== Cricetulus griseus I79_014098 Cytoplasmic FMR1-interacting protein ==

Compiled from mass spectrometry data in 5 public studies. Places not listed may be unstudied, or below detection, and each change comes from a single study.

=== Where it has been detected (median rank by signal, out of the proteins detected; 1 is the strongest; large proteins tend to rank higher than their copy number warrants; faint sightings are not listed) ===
  CHO-K1 cells; rank 960 of 4400 (3 studies, 250 to 1500)
  CHO-K1GS cells; rank 1100 of 4700 (1 study)
  V79 cells; rank 950 of 2200 (1 study)

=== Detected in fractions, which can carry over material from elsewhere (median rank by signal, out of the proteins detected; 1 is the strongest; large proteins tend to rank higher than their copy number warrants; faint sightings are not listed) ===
  CHO cells, subcellular fractions pooled; rank 720 of 4600 (1 study)